# Bos taurus GFM1 (Elongation factor G, mitochondrial)

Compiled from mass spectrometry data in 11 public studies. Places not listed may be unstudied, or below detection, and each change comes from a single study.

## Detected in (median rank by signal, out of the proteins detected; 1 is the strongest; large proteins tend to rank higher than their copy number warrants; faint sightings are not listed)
- kidney	#810 of 5200 (1 study)
- myoblasts	#940 of 4800 (1 study)
- 4-6 cell embryo	#630 of 1600 (1 study)
- embryo	#660 of 1700 (1 study)
- granulosa cells	#1300 of 4100 (1 study)
- blastocyst	#1200 of 2200 (2 studies, 1100 to 1200)
- rumen epithelium	#1500 of 3000 (1 study)
- arcuate nucleus	#1800 of 4300 (1 study)
- MDBK cells (Bos taurus with Caprine alphaherpesvirus 1)	#1600 of 3100 (1 study)
- MDBK cells	#1700 of 3100 (1 study)
- testis	#2400 of 4400 (1 study)

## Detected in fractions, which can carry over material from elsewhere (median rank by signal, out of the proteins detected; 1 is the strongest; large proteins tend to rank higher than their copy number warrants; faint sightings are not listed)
- heart, mitochondria	#410 of 3500 (1 study)